# Os08g0545200, Os08g0545200 protein in Oryza sativa [Q6ZBH2]

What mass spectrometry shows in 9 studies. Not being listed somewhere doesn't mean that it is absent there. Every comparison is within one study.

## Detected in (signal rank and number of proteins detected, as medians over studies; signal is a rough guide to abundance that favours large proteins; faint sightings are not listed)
• seed	rank 11 of 6000 (1 study)
• leaf	rank 340 of 6800 (6 studies, 220 to 720)
• shoot (Oryza sativa with Rhizoctonia solani)	rank 480 of 4300 (1 study)
• shoot	rank 490 of 4300 (1 study)
• seedling	rank 560 of 4200 (1 study)
• leaf (Oryza sativa with Schizotetranychus oryzae)	rank 350 of 510 (1 study)

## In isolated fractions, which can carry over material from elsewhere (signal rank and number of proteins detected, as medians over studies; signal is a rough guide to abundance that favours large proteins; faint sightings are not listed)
• mature grain, starch granules	rank 26 of 1200 (1 study)
• shoot, extracellular vesicles	rank 910 of 3900 (1 study)

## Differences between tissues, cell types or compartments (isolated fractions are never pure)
• Oryza sativa; seed vs leaf: 39× higher (n=3)